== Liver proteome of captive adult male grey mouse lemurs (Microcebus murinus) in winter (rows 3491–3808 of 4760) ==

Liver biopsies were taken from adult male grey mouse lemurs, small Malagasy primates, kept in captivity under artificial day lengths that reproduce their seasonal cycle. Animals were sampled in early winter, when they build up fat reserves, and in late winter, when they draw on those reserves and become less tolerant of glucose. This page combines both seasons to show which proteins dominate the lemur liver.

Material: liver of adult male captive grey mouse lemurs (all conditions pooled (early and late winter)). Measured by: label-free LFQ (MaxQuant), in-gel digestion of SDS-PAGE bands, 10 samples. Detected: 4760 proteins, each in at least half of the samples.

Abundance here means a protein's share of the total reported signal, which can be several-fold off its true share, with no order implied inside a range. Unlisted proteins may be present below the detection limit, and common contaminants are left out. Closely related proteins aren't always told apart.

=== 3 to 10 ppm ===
gene_or_accession	name
XP_012590870.1	paired amphipathic helix protein Sin3a isoform X2
XP_012590930.1	tyrosine-protein kinase CSK
XP_012591693.1	immunoglobulin-binding protein 1
XP_012591796.1	uncharacterized protein C6orf136 homolog isoform X1
XP_012592704.1	charged multivesicular body protein 1a
XP_012592818.1	alpha-adducin
XP_012593379.1	dehydrogenase/reductase SDR family member 7B isoform X1
XP_012593637.2	polypeptide N-acetylgalactosaminyltransferase 2
XP_012594322.1	FAST kinase domain-containing protein 2, mitochondrial
XP_012594869.1	dnaJ homolog subfamily A member 4
XP_012594989.2	inositol 1,4,5-trisphosphate receptor type 2 isoform X2
XP_012595337.1	F-box only protein 3 isoform X1
XP_012595864.1	protein pelota homolog
XP_012596313.2	ganglioside GM2 activator, partial
XP_012596725.2	peptidyl-prolyl cis-trans isomerase FKBP9 isoform X1
XP_012596770.1	histone H1.2
XP_012597648.1	acylphosphatase-1 isoform X1
XP_012597676.1	tyrosine-protein kinase BAZ1B
XP_012597990.1	thioredoxin-like protein 4B
XP_012600513.1	beta-arrestin-1 isoform X5
XP_012600844.1	EPM2A-interacting protein 1
XP_012601148.1	MOB kinase activator 3A
XP_012601160.1	azurocidin
XP_012601645.1	conserved oligomeric Golgi complex subunit 5
XP_012601691.1	ras-related protein Rab-12
XP_012602629.1	armadillo repeat-containing protein 10
XP_012603023.1	guanine nucleotide-binding protein G(I)/G(S)/G(O) subunit gamma-5
XP_012604238.1	fibroblast growth factor 1
XP_012604536.1	E3 ubiquitin-protein ligase RNF14 isoform X2
XP_012604729.1	gamma-glutamyltranspeptidase 1 isoform X1
XP_012605158.1	RNA-binding protein 10 isoform X3
XP_012605799.1	NTF2-related export protein 2 isoform X3
XP_012606027.1	ficolin-3 isoform X2
XP_012606139.1	serine/arginine repetitive matrix protein 1 isoform X9
XP_012607090.1	thioredoxin domain-containing protein 5
XP_012608168.1	heterogeneous nuclear ribonucleoproteins C1/C2 isoform X2
XP_012608517.1	ORM1-like protein 2
XP_012609097.1	phosphatidylinositol-glycan-specific phospholipase D isoform X2
XP_012609706.1	branched-chain-amino-acid aminotransferase, mitochondrial isoform X4
XP_012610604.1	peroxisomal membrane protein 4 isoform X1
XP_012611793.2	2-5-oligoadenylate synthase 3 isoform X2
XP_012611838.1	1-phosphatidylinositol 4,5-bisphosphate phosphodiesterase delta-1 isoform X2
XP_012613039.1	liprin-alpha-1 isoform X10
XP_012613081.1	7-dehydrocholesterol reductase
XP_012613824.2	docosahexaenoic acid omega-hydroxylase CYP4F3-like
XP_012614285.1	vacuolar fusion protein CCZ1 homolog
XP_012614451.1	protein canopy homolog 4
XP_012614938.1	ribonuclease P protein subunit p20
XP_012615722.1	diacylglycerol O-acyltransferase 1 isoform X4
XP_012615757.1	nuclear receptor-binding protein 2 isoform X2
XP_012616184.1	OTU domain-containing protein 6B isoform X1
XP_012617268.1	lymphocyte function-associated antigen 3
XP_012618168.1	dnaJ homolog subfamily C member 12 isoform X2
XP_012618503.1	solute carrier family 25 member 34
XP_012619032.1	HLA class I histocompatibility antigen, B-44 alpha chain-like
XP_012619403.1	dual specificity protein phosphatase 18
XP_012619856.1	probable ATP-dependent RNA helicase DDX58 isoform X2
XP_012620880.1	importin subunit alpha-7 isoform X2
XP_012621593.1	adenylyltransferase and sulfurtransferase MOCS3
XP_012621953.1	jmjC domain-containing protein 7 isoform X2
XP_012621959.1	EH domain-containing protein 4
XP_012623840.1	carboxypeptidase N catalytic chain
XP_012624028.1	high affinity immunoglobulin epsilon receptor subunit gamma
XP_012624343.1	U4/U6 small nuclear ribonucleoprotein Prp4 isoform X2
XP_012624709.1	hepatoma-derived growth factor-related protein 2 isoform X3
XP_012624805.1	amino-terminal enhancer of split isoform X2
XP_012625471.1	tropomyosin beta chain isoform X4
XP_012625990.1	transcriptional coactivator YAP1 isoform X10
XP_012626038.1	methylsterol monooxygenase 1
XP_012626473.1	TBC1 domain family member 1 isoform X6
XP_012627928.1	exosome complex component MTR3
XP_012628404.1	ADP-ribosylation factor GTPase-activating protein 1 isoform X6
XP_012629015.1	histone H2AX
XP_012629137.2	serine/threonine-protein kinase SIK3
XP_012629147.1	apolipoprotein A-V
XP_012629318.1	protein tyrosine phosphatase type IVA 1
XP_012629669.1	A-kinase anchor protein 13 isoform X7
XP_012629784.1	charged multivesicular body protein 3 isoform X2
XP_012630710.1	diphosphoinositol polyphosphate phosphohydrolase 2 isoform X2
XP_012630767.1	methionine aminopeptidase 2 isoform X1
XP_012631256.1	pantothenate kinase 4 isoform X2
XP_012631476.1	nuclear autoantigenic sperm protein isoform X3
XP_012631519.1	fatty-acid amide hydrolase 1
XP_012631627.1	FAS-associated factor 1
XP_012631966.1	neuropilin-1 isoform X6
XP_012632478.1	signal transducer and activator of transcription 6
XP_012633242.2	tetratricopeptide repeat protein 33
XP_012633257.1	endoplasmic reticulum lectin 1 isoform X2
XP_012633273.1	reticulon-4 isoform X1
XP_012633484.1	vacuolar protein sorting-associated protein 51 homolog isoform X1
XP_012633564.1	ribonuclease H2 subunit C
XP_012633661.1	tetratricopeptide repeat protein 9C isoform X1
XP_012634296.1	WW domain-binding protein 2 isoform X2
XP_012634805.1	nuclear pore complex protein Nup88
XP_012635647.1	probable glutamate--tRNA ligase, mitochondrial isoform X5
XP_012635981.1	golgin subfamily B member 1 isoform X4
XP_012636038.1	complex I assembly factor TIMMDC1, mitochondrial
XP_012636132.1	pleckstrin homology domain-containing family A member 7 isoform X4
XP_012636831.1	BRCA2 and CDKN1A-interacting protein isoform X2
XP_012637034.1	cytoplasmic FMR1-interacting protein 2 isoform X2
XP_012637073.1	synergin gamma isoform X10
XP_012637187.1	interferon regulatory factor 6
XP_012637728.1	rho-related GTP-binding protein RhoF
XP_012639760.1	mitochondrial folate transporter/carrier isoform X1
XP_012639909.1	ectonucleoside triphosphate diphosphohydrolase 8 isoform X3
XP_012640060.1	peroxiredoxin-4 isoform X2
XP_012640458.1	CCR4-NOT transcription complex subunit 7
XP_012641315.1	interferon-inducible double-stranded RNA-dependent protein kinase activator A isoform X1
XP_012641389.1	mitochondrial inner membrane protease subunit 1
XP_012641587.2	GTPase IMAP family member 7-like
XP_012641630.1	transmembrane and ubiquitin-like domain-containing protein 1
XP_012642664.1	thyroxine-binding globulin isoform X1
XP_012642745.2	hexokinase-3 isoform X2
XP_012643416.1	leucine-rich repeat-containing protein 40 isoform X2
XP_012643799.1	protein yippee-like 5
XP_012643825.1	3-oxo-5-alpha-steroid 4-dehydrogenase 2 isoform X2
XP_012644010.1	peptidyl-prolyl cis-trans isomerase C
XP_012644200.1	CUGBP Elav-like family member 1 isoform X4
XP_012645097.1	adiponectin
XP_012645898.1	deoxyribonuclease-2-alpha
XP_012646086.1	transmembrane emp24 domain-containing protein 1
XP_012646208.1	calmodulin-regulated spectrin-associated protein 3 isoform X5
XP_012646623.1	dynactin subunit 4 isoform X2
XP_012646700.1	ras-related protein Rab-13
XP_012646730.1	protein S100-A6
XP_012646820.1	zinc transporter SLC39A7
XP_012646884.1	kinesin-like protein KIF1B isoform X7
XP_020135712.1	kinesin-like protein KIF13A
XP_020136177.1	myoferlin isoform X7
XP_020136398.1	dynein heavy chain 9, axonemal
XP_020136748.1	dnaJ homolog subfamily C member 7 isoform X2
XP_020137684.1	sequestosome-1 isoform X3
XP_020138043.1	inhibitor of nuclear factor kappa-B kinase subunit beta isoform X4
XP_020138340.1	serine/threonine-protein phosphatase 2A 55 kDa regulatory subunit B alpha isoform isoform X3
XP_020138646.1	vacuolar protein sorting-associated protein 33A
XP_020138894.1	carcinoembryonic antigen-related cell adhesion molecule 1-like
XP_020139582.1	procollagen galactosyltransferase 1
XP_020141329.1	V-type proton ATPase subunit D
XP_020142841.1	utrophin-like
XP_020143799.1	fibronectin isoform X3
XP_020144706.1	sodium/nucleoside cotransporter 1 isoform X1
XP_020144777.1	phospholipid phosphatase 3
XP_020144991.1	coiled-coil and C2 domain-containing protein 1B isoform X3
XP_020145163.1	endoplasmic reticulum mannosyl-oligosaccharide 1,2-alpha-mannosidase

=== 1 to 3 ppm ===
gene_or_accession	protein_name
XP_012591015.1	unconventional myosin-Id isoform X1
XP_012591186.1	kelch domain-containing protein 4 isoform X2
XP_012591637.1	UDP-N-acetylglucosamine--peptide N-acetylglucosaminyltransferase 110 kDa subunit isoform X1
XP_012591766.1	protein phosphatase 1 regulatory subunit 11 isoform X2
XP_012591782.1	putative pre-mRNA-splicing factor ATP-dependent RNA helicase DHX16
XP_012591900.1	nipped-B-like protein isoform X4
XP_012592206.1	A-kinase anchor protein 2 isoform X3
XP_012592463.1	guanine nucleotide-binding protein subunit beta-4
XP_012592521.1	COMM domain-containing protein 6 isoform X1
XP_012593006.1	ADP-ribosyl cyclase/cyclic ADP-ribose hydrolase 1
XP_012593039.1	ras-related protein Rab-28 isoform X1
XP_012593454.1	heat shock 70 kDa protein 14 isoform X1
XP_012593662.1	egl nine homolog 1
XP_012594282.2	thiosulfate sulfurtransferase/rhodanese-like domain-containing protein 3
XP_012595316.1	cleavage stimulation factor subunit 3
XP_012595701.1	carboxy-terminal domain RNA polymerase II polypeptide A small phosphatase 1 isoform X2
XP_012595770.2	regulator of nonsense transcripts 2
XP_012596449.1	N(G),N(G)-dimethylarginine dimethylaminohydrolase 2 isoform X2
XP_012596720.1	late secretory pathway protein AVL9 homolog isoform X2
XP_012597343.1	zinc finger CCCH domain-containing protein 7B
XP_012597706.1	carbohydrate-responsive element-binding protein isoform X3
XP_012597731.1	factor VIII intron 22 protein
XP_012597943.1	FH1/FH2 domain-containing protein 1 isoform X2
XP_012597976.1	transcriptional repressor CTCF
XP_012597984.1	pre-mRNA-splicing factor ATP-dependent RNA helicase PRP16
XP_012598000.1	ran-binding protein 10 isoform X1
XP_012599274.1	THO complex subunit 6 homolog isoform X2
XP_012599930.1	ladinin-1
XP_012600383.1	folate receptor beta isoform X2
XP_012601498.1	band 4.1-like protein 3 isoform X30
XP_012601620.1	B-cell receptor-associated protein 29
XP_012602613.1	ninjurin-1 isoform X2
XP_012603484.1	RNA-binding protein 7 isoform X2
XP_012604121.1	ADP-ribosylation factor-like protein 5B
XP_012604558.2	monocyte differentiation antigen CD14-like
XP_012605127.1	probable proline--tRNA ligase, mitochondrial
XP_012605302.1	C2 domain-containing protein 2
XP_012605644.1	pleckstrin
XP_012605920.1	mitochondrial fission regulator 1-like isoform X2
XP_012606244.1	low density lipoprotein receptor adapter protein 1 isoform X3
XP_012606391.1	ubiquitin-conjugating enzyme E2 J1 isoform X2
XP_012607073.2	alpha-amylase 2B
XP_012607133.1	calcium-binding mitochondrial carrier protein SCaMC-1-like
XP_012607388.1	pro-interleukin-16 isoform X5
XP_012608183.1	39S ribosomal protein L52, mitochondrial isoform X2
XP_012609174.1	myosin light polypeptide 6 isoform X2
XP_012609654.1	ER membrane protein complex subunit 10 isoform X2
XP_012609811.1	ER lumen protein-retaining receptor 1
XP_012610129.1	E3 ubiquitin-protein ligase Itchy homolog isoform X1
XP_012610829.1	endoribonuclease Dicer isoform X2
XP_012611695.1	synaptogyrin-2
XP_012612041.1	glutamyl-tRNA(Gln) amidotransferase subunit C, mitochondrial isoform X1
XP_012612066.1	F-box only protein 21 isoform X2
XP_012612361.1	dystrophin isoform X16
XP_012612723.1	methyl-CpG-binding protein 2
XP_012612779.1	pumilio homolog 1 isoform X9
XP_012613377.1	nuclear export mediator factor Nemf-like
XP_012613624.1	deoxyribonuclease-1-like 1
XP_012613891.1	protein FAM32A
XP_012613975.1	glycogen synthase kinase-3 alpha
XP_012614422.1	rRNA methyltransferase 2, mitochondrial
XP_012614545.1	DNA-directed RNA polymerase II subunit RPB11-a
XP_012614546.1	dynein assembly factor 5, axonemal
XP_012614626.1	brain-specific angiogenesis inhibitor 1-associated protein 2-like protein 1
XP_012615183.1	androgen-induced gene 1 protein isoform X4
XP_012616223.1	ubiquitin thioesterase OTU1 isoform X1
XP_012616705.1	immunity-related GTPase family Q protein isoform X1
XP_012616823.1	cleft lip and palate transmembrane protein 1 isoform X2
XP_012616972.1	zinc finger CCCH domain-containing protein 4 isoform X7
XP_012617227.1	pre-mRNA 3-end-processing factor FIP1 isoform X3
XP_012617814.1	LETM1 domain-containing protein 1 isoform X1
XP_012617840.1	U2 snRNP-associated SURP motif-containing protein isoform X2
XP_012618004.1	dnaJ homolog subfamily B member 12 isoform X2
XP_012618265.1	coiled-coil domain-containing protein 6
XP_012619076.1	rap1 GTPase-GDP dissociation stimulator 1 isoform X5
XP_012619745.1	single-strand selective monofunctional uracil DNA glycosylase
XP_012619772.1	mitogen-activated protein kinase 3
XP_012620718.1	neurochondrin isoform X1
XP_012620740.1	pantothenate kinase 1 isoform X2
XP_012620828.1	uncharacterized protein KIAA1522 homolog isoform X2
XP_012621013.1	coagulation factor X
XP_012621154.1	calcium/calmodulin-dependent protein kinase type 1D isoform X8
XP_012621230.1	
XP_012621915.1	complex I intermediate-associated protein 30, mitochondrial
XP_012622905.1	carbonic anhydrase 14 isoform X3
XP_012622983.1	RRP12-like protein
XP_012623240.1	rho guanine nucleotide exchange factor 2 isoform X8
XP_012623415.1	dolichol-phosphate mannosyltransferase subunit 3
XP_012623433.1	putative RNA-binding protein Luc7-like 2 isoform X1
XP_012623943.1	exocyst complex component 2 isoform X1
XP_012623996.1	protoporphyrinogen oxidase isoform X2
XP_012624461.1	alpha-1,3/1,6-mannosyltransferase ALG2
XP_012624561.1	sideroflexin-3 isoform X3
XP_012624629.1	CKLF-like MARVEL transmembrane domain-containing protein 6
XP_012624720.1	endophilin-A2 isoform X2
XP_012625112.1	tetratricopeptide repeat protein 39B isoform X3
XP_012625838.1	T-cell activation inhibitor, mitochondrial
XP_012625944.1	mRNA export factor
XP_012626242.2	translocating chain-associated membrane protein 1
XP_012627173.1	vesicle transport through interaction with t-SNAREs homolog 1A isoform X2
XP_012627246.1	prostaglandin G/H synthase 1 isoform X1
XP_012627446.1	niban-like protein 1
XP_012627510.1	calcium-binding mitochondrial carrier protein SCaMC-2 isoform X6
XP_012628216.1	cytoskeleton-associated protein 4
XP_012628249.1	F-box only protein 7 isoform X1
XP_012628382.1	glucose-induced degradation protein 8 homolog isoform X2
XP_012628706.1	mitochondrial import receptor subunit TOM6 homolog
XP_012628890.1	iron-sulfur protein NUBPL isoform X2
XP_012629739.1	E3 ubiquitin-protein ligase RNF181
XP_012629751.1	U4/U6.U5 tri-snRNP-associated protein 2 isoform X2
XP_012629765.1	DNA-directed RNA polymerase I subunit RPA1
XP_012630432.1	succinate dehydrogenase assembly factor 1, mitochondrial
XP_012631009.1	hsp70-binding protein 1 isoform X1
XP_012631046.1	epidermal growth factor receptor isoform X4
XP_012632045.1	platelet glycoprotein Ib beta chain
XP_012632878.1	golgin subfamily A member 7 isoform X1
XP_012632986.2	dual specificity mitogen-activated protein kinase kinase 4 isoform X3
XP_012633228.1	UPF0600 protein C5orf51 homolog isoform X1
XP_012633278.1	translation initiation factor IF-2, mitochondrial isoform X2
XP_012633615.1	U4/U6.U5 tri-snRNP-associated protein 1
XP_012634189.2	CMRF35-like molecule 4
XP_012634309.1	CST complex subunit TEN1 isoform X1
XP_012635372.2	yrdC domain-containing protein, mitochondrial
XP_012635406.1	pre-mRNA-processing factor 40 homolog A isoform X3
XP_012635641.1	dynactin subunit 5
XP_012636292.1	arginine-hydroxylase NDUFAF5, mitochondrial isoform X2
XP_012636606.1	alpha-actinin-1 isoform X2
XP_012636982.1	nucleolar protein 16 isoform X1
XP_012637570.1	retinoic acid receptor RXR-alpha isoform X1
XP_012637846.1	N-acetylglucosamine-6-sulfatase
XP_012637880.1	nuclear pore complex protein Nup107
XP_012638733.1	pentatricopeptide repeat-containing protein 2, mitochondrial isoform X1
XP_012639098.1	pleiotropic regulator 1 isoform X1
XP_012640412.1	caspase-3 isoform X2
XP_012640603.1	cytochrome P450 2J2-like
XP_012640773.2	short-chain dehydrogenase/reductase 3 isoform X1
XP_012640782.1	mitofusin-2
XP_012641627.1	transmembrane protein 176B
XP_012641673.1	5-AMP-activated protein kinase subunit gamma-2 isoform X6
XP_012642781.1	ras-related protein Rab-24 isoform X2
XP_012643026.1	zinc finger and BTB domain-containing protein 20 isoform X1
XP_012643343.1	BAG family molecular chaperone regulator 5-like
XP_012643367.2	geranylgeranyl transferase type-2 subunit beta isoform X1
XP_012643467.1	wings apart-like protein homolog isoform X2
XP_012643615.1	transmembrane protein 65
XP_012643882.1	striatin isoform X5
XP_012643925.1	heterogeneous nuclear ribonucleoprotein L-like isoform X5
XP_012644131.1	STAM-binding protein isoform X1
XP_012644511.1	supervillin isoform X12
XP_012644979.1	lipase maturation factor 2
XP_012645665.1	protein N-terminal asparagine amidohydrolase isoform X1
XP_012646060.1	transcription activator BRG1 isoform X7
XP_012646270.1	heterogeneous nuclear ribonucleoprotein M isoform X4
XP_012646417.1	protein Dr1
XP_012646488.1	WD repeat-containing protein 44
XP_012646569.1	UPF0462 protein C4orf33 homolog
XP_012646681.1	integrator complex subunit 3 isoform X1
XP_012646863.1	mannan-binding lectin serine protease 2 isoform X1
XP_012647059.1	ephexin-1 isoform X2
XP_020135806.1	microtubule-actin cross-linking factor 1 isoform X33
XP_020135903.1	solute carrier family 26 member 6 isoform X3
XP_020136972.1	cytosolic Fe-S cluster assembly factor NARFL
XP_020137668.1	protein NDRG3 isoform X7
XP_020137999.1	septin-8
XP_020138150.1	serine/threonine-protein phosphatase 2A catalytic subunit beta isoform
XP_020138830.1	cellular nucleic acid-binding protein isoform X3
XP_020140450.1	ATP-binding cassette sub-family B member 7, mitochondrial
XP_020141450.1	AP-1 complex subunit gamma-like 2 isoform X3
XP_020141632.1	vacuolar protein sorting-associated protein 13C
XP_020141680.1	U3 small nucleolar ribonucleoprotein protein IMP3 isoform X1
XP_020142370.1	neurotrimin isoform X6
XP_020144801.1	KN motif and ankyrin repeat domain-containing protein 1-like
XP_020145593.1	erbin isoform X9
YP_009192254.1	ATP synthase F0 subunit 6 (mitochondrion)